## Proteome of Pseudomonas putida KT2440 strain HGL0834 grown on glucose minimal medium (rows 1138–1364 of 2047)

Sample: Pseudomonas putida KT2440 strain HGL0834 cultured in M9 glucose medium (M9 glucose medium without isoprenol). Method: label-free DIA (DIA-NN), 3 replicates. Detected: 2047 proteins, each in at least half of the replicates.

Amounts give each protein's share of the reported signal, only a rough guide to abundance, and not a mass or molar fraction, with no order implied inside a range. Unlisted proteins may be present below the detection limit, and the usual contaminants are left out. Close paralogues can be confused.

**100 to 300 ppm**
• aldehyde dehydrogenase (NAD(+)) (amaB)
• Benzoate 1,2-dioxygenase electron transfer component (benC)
• Aldehyde dehydrogenase (calB)
• cytochrome-c oxidase (ccoN-I)
• Cytochrome c oxidase subunit, cbb3-type (ccoO-II)
• Succinyl-diaminopimelate desuccinylase (dapE)
• Quality control serine endoprotease DegS (degS)
• Probable GTP-binding protein EngB (engB)
• Peptidyl-prolyl cis-trans isomerase (fkpB)
• Hydroxyacylglutathione hydrolase (gloB)
• Phosphoheptose isomerase (gmhA)
• (S)-2-haloacid dehalogenase (had)
• Type I restriction enzyme EcoAI R protein (hsdR)
• UDP-3-O-acylglucosamine N-acyltransferase (lpxD)
• Flagellar motor rotation protein (motB)
• NADH dehydrogenase (ndh)
• ntrC
• NAD(P)-binding domain-containing protein (PP_0550)
• Outer membrane efflux protein (PP_0805)
• GCN5-related N-acetyltransferase (PP_0820)
• NAD-binding protein (PP_1392)
• GAF domain/GGDEF domain protein (PP_2505)
• Topoisomerase II (PP_4476)
• Cystathionine gamma-synthase (PP_4594)
• OmpA family protein (PP_4669)
• Ribosomal protein uS12 methylthiotransferase RimO (rimO)
• Thioredoxin 2 (trxC)

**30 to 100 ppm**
• Agmatine deiminase (aguA)
• Anhydro-N-acetylmuramic acid kinase (anmK)
• Protein ApaG (apaG)
• Adenine phosphoribosyltransferase (apt)
• Acetylornithine deacetylase (argE)
• Shikimate dehydrogenase (NADP(+)) (aroE)
• 3-dehydroquinate dehydratase 1 (aroQ1)
• Arginine N-succinyltransferase, subunit alpha (astA-II)
• Benzoate 1,2-dioxygenase subunit beta (benB)
• Periplasmic beta-glucosidase (bglX)
• Bkd operon transcriptional regulator (bkdR)
• P-type Zn(2+) transporter (cadA-III)
• catechol 1,2-dioxygenase (catA-II)
• Holocytochrome c synthetase (ccmF)
• cytochrome-c oxidase (ccoN-II)
• Protein ClpV1 (clpV)
• CmaX protein (cmaX)
• Small-conductance mechanosensitive channel (cmpX)
• Dephospho-CoA kinase (coaE)
• Probable cysteine desulfurase (csdA)
• Major cold shock protein (cspA-I)
• Iron-sulfur cluster assembly protein CyaY (cyaY)
• 5-aminopentanamidase (davA)
• ATP-dependent RNA helicase, specific for 23S rRNA (dbpA)
• Carboxylesterase 2 (estB)
• Ethanolamine ammonia-lyase large subunit (eutB)
• Ethanolamine ammonia-lyase small subunit (eutC)
• Flagellar motor switch protein FliG (fliG)
• Flagellar motor switch protein FliM (fliM)
• Flagellar motor switch protein FliN (fliN)
• Dihydromonapterin reductase (folM)
• gad
• Aspartyl/glutamyl-tRNA(Asn/Gln) amidotransferase subunit C (gatC)
• Glycine cleavage system H protein 1 (gcvH1)
• Glycine dehydrogenase (decarboxylating) 2 (gcvP2)
• Glycerol kinase (glpK)
• Guanylate kinase (gmk)
• Glutathione peroxidase (gpx)
• Mannose/glucose ABC transporter, permease protein (gtsC)
• HTH-type transcriptional regulator HexR (hexR)
• Imidazole glycerol phosphate synthase subunit HisF (hisF)
• Phosphoribosyl-AMP cyclohydrolase (hisI)
• Histidine utilization repressor (hutC)
• Integration host factor subunit beta (ihfB)
• Iron-binding protein IscA (iscA)
• Donor of Fe2+ and regulator of cysteine desulfurase activity (iscX)
• Isovaleryl-CoA dehydrogenase, mitochondrial (ivd)
• Alpha-ketoglutarate permease (kgtP)
• High-affinity branched-chain amino acid transport ATP-binding protein (livF-II)
• Lipoprotein-releasing system ATP-binding protein LolD (lolD)
• lpd3
• Lipid-A-disaccharide synthase (lpxB)
• Nucleoside triphosphate pyrophosphohydrolase (mazG)
• Methyl-accepting chemotaxis protein McpP (mcpP)
• Methionine import ATP-binding protein MetN 1 (metN1)
• HTH-type transcriptional regulator MetR (metR-I)
• Homoserine O-succinyltransferase (metXS)
• Efflux pump membrane transporter (mexF)
• Molybdenum cofactor biosynthesis protein B (moaB-I)
• Flagellar motor rotation protein (motA)
• Peptidoglycan D,D-transpeptidase MrdA (mrdA-II)
• Free methionine-(R)-sulfoxide reductase (msrC)
• UDP-N-acetylglucosamine--N-acetylmuramyl-(pentapeptide) pyrophosphoryl-undecaprenol N-acetylglucosamine transferase (murG)
• DNA mismatch repair protein MutL (mutL)
• 6,7-dihydropteridine reductase (nfnB)
• Glucans biosynthesis glucosyltransferase H (opgH)
• Oligoribonuclease (orn)
• paaH
• 4-hydroxythreonine-4-phosphate dehydrogenase (pdxA)
• Erythronate-4-phosphate dehydrogenase (pdxB)
• Phosphate-specific transport system accessory protein PhoU (phoU)
• phrB
• Uncharacterized protein PP_0002 (PP_0002)
• 5'-nucleotidase (PP_0094)
• Cytochrome c oxidase subunit 2 (PP_0103)
• Electron transport protein SCO1/SenC (PP_0111)
• Mce/MlaD domain-containing protein (PP_0140)
• serine O-acetyltransferase (PP_0228)
• Hydrolase or acyltransferase (PP_0408)
• Uncharacterized protein (PP_0430)
• dTDP-4-dehydrorhamnose reductase (PP_0500)
• NAD-dependent epimerase/dehydratase family protein (PP_0501)
• Lipoprotein (PP_0512)
• Transcriptional regulator, TetR family (PP_0594)
• DUF541 domain-containing protein (PP_0886)
• ATPase (PP_0919)
• Lipopolysaccharide export system permease protein LptF (PP_0982)
• Iron-chelator utilization protein (PP_1056)
• Probable transcriptional regulatory protein PP_1214 (PP_1214)
• UPF0246 protein PP_1289 (PP_1289)
• Small-conductance mechanosensitive channel (PP_1353)
• Uncharacterized protein (PP_1397)
• CAIB/BAIF family protein (PP_1475)
• Flavohemoglobin expression-modulating QEGLA motif protein (PP_1499)
• OmpA family protein (PP_1502)
• Lipoprotein (PP_1519)
• Antidote protein (PP_1585)
• Thioredoxin (PP_1646)
• Metallo-beta-lactamase family protein (PP_1775)
• phosphoglycolate phosphatase (PP_1789)
• Arabinose 5-phosphate isomerase (PP_1806)
• UPF0434 protein PP_1901 (PP_1901)
• Large ribosomal RNA subunit accumulation protein YceD (PP_1910)
• Uncharacterized protein (PP_1958)
• DUF1285 domain-containing protein (PP_1971)
• PAS/PAC/GAF sensor-containing diguanylate cyclase/phosphodiesterase (PP_1983)
• Methlytransferase, UbiE/COQ5 family (PP_1987)
• Calcineurin-like phosphoesterase domain-containing protein (PP_2013)
• Aldolase (PP_2037)
• DUF3144 domain-containing protein (PP_2053)
• Aerotaxis receptor (PP_2111)
• Lipoprotein (PP_2121)
• PasA protein (PP_2140)
• PilZ domain-containing protein (PP_2164)
• Anti-anti-sigma factor (PP_2166)
• Uncharacterized protein (PP_2223)
• Carboxymuconolactone decarboxylase-like domain-containing protein (PP_2422)
• RNA 2',3'-cyclic phosphodiesterase (PP_2424)
• Glutathione S-transferase family protein (PP_2474)
• D-isomer specific 2-hydroxyacid dehydrogenase family protein (PP_2533)
• Transcriptional regulator, IclR family (PP_2601)
• Hydratase/decarboxylase (PP_2652)
• Uncharacterized protein (PP_2874)
• Nuclear transport factor 2 family protein (PP_2950)
• PIN like domain-containing protein (PP_3067)
• Transferase (PP_3134)
• Glycosyl transferase (PP_3135)
• Universal stress protein family (PP_3290)
• Aminotransferase (PP_3361)
• AB hydrolase-1 domain-containing protein (PP_3404)
• Acetyltransferase, GNAT family (PP_3406)
• 2,5-dioxovalerate dehydrogenase (PP_3602)
• Monooxygenase subunit (PP_3644)
• Glycosyl transferase (PP_3997)
• Solute-binding protein family 3/N-terminal domain-containing protein (PP_4200)
• D-isomer specific 2-hydroxyacid dehydrogenase family protein (PP_4316)
• Flagellar biosynthesis protein FlgN (PP_4396)
• Transcriptional regulator, LysR family (PP_4460)
• Aerotaxis receptor (PP_4521)
• Uncharacterized protein (PP_4562)
• S1 motif domain-containing protein (PP_4563)
• Uncharacterized protein (PP_4682)
• Aminotransferase (PP_4692)
• DUF2076 domain-containing protein (PP_4770)
• Cytokinin riboside 5'-monophosphate phosphoribohydrolase (PP_4871)
• Glycosyl transferase (PP_4943)
• DUF924 domain-containing protein (PP_5039)
• ParA family protein (PP_5070)
• dITP/XTP pyrophosphatase (PP_5100)
• Predicted Zn-dependent peptidases (PP_5113)
• D-2-hydroxyglutarate dehydrogenase (PP_5154)
• Efflux membrane fusion protein, RND family (PP_5174)
• DUF484 family protein (PP_5229)
• Acetyltransferase, GNAT family (PP_5345)
• Metal-binding protein (PP_5378)
• Coenzyme PQQ synthesis protein B (pqqB)
• Ribosomal protein L11 methyltransferase (prmA)
• Ribosomal protein uL3 glutamine methyltransferase (prmB)
• Release factor glutamine methyltransferase (prmC)
• 2-methylcitrate dehydratase (prpD)
• 5-hydroxyisourate hydrolase (pucM)
• Phosphoribosylglycinamide formyltransferase (purN)
• Allantoinase (puuE)
• DNA helicase RecQ (recQ)
• ATP-dependent RNA helicase RhlB (rhlB)
• Riboflavin synthase (ribE)
• Ribosome maturation factor RimM (rimM)
• 23S rRNA (guanosine-2'-O-)-methyltransferase RlmB (rlmB)
• Ribosomal RNA large subunit methyltransferase E (rlmE)
• Ribonuclease 3 (rnc)
• Regulator of nucleotide diphosphokinase (rnk)
• Ribonuclease T (rnt)
• Ribosomal RNA small subunit methyltransferase A (rsmA)
• Ribosomal RNA small subunit methyltransferase C (rsmC)
• Ribosomal RNA small subunit methyltransferase J (rsmJ)
• Nuclease SbcCD subunit C (sbcC)
• Nuclease SbcCD subunit D (sbcD)
• Propionyl-CoA:succinate CoA transferase (scpC)
• ClpXP protease specificity-enhancing factor (sspB)
• 5'-nucleotidase SurE (surE)
• Trans-aconitate methyltransferase (tam)
• hydroxymethylpyrimidine kinase (thiD)
• Homoserine kinase (thrB)
• tRNA uridine(34) hydroxylase (trhO)
• Trk system potassium uptake protein TrkA (trkA)
• tRNA/tmRNA (uracil-C(5))-methyltransferase (trmA)
• tRNA (cytidine/uridine-2'-O-)-methyltransferase TrmJ (trmJ)
• tRNA-cytidine(32) 2-sulfurtransferase (ttcA)
• BolA family protein (ttg2F)
• 2-octaprenyl-6-methoxyphenyl hydroxylase (ubiH)
• Ubiquinone biosynthesis accessory factor UbiK (ubiK)
• lipopolysaccharide heptosyltransferase II (waaF)
• wrbA
• Xanthine dehydrogenase subunit XdhB (xdhB)
• Translation-related factor (yciH)
• Peptidase (ydcP)
• Conserved protein with NAD(P)-binding Rossmann-fold domain (yfcH)
• OsmC family protein (yhfA)
• Nitronate monooxygenase (yrpB)
• Glucose-6-phosphate 1-dehydrogenase (zwf)